**AMP deaminase (ampd3b) in Danio rerio [Q1LYD7]**

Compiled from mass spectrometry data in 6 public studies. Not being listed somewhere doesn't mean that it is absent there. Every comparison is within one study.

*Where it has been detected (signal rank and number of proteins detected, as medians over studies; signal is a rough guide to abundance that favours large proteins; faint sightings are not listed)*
ventricle; rank 200 of 5000 (1 study)
atrium; rank 270 of 5300 (1 study)
heart atrium; rank 250 of 830 (1 study)
sperm; rank 700 of 4700 (1 study)
heart; rank 370 of 1200 (1 study)
larval trunk; rank 1300 of 5700 (1 study)
liver; rank 2000 of 5200 (1 study)